# Negative-mode plasma lipids in COVID-19 patients admitted to intensive care versus those not admitted

This comparison covers adults with PCR-confirmed COVID-19 at the time they entered the study. It sets those who went on to intensive care against those who did not. Plasma lipids were extracted by solid-phase extraction and measured by reversed-phase LC-MS in negative ion mode.

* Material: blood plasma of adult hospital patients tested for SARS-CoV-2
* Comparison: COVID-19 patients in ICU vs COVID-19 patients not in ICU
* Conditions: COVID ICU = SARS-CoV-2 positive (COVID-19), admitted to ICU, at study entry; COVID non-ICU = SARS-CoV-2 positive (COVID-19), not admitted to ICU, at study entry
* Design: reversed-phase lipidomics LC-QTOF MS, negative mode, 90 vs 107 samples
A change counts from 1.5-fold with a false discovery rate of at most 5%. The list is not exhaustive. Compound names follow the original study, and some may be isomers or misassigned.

Of 136 compounds tested, 1 was higher and 2 lower in “COVID ICU” than in “COVID non-ICU”.

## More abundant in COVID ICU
PI 22:1_18:2: 1.5×.

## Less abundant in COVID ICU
LPC 18:2: 1.6×; LPC 18:0: 1.6×.

Two lysophosphatidylcholines, with linoleic and stearic acid chains, are lower in patients admitted to intensive care. Reduced circulating lysophosphatidylcholine has been linked to systemic inflammation and critical illness. The overall difference between the groups is small and varies considerably between patients.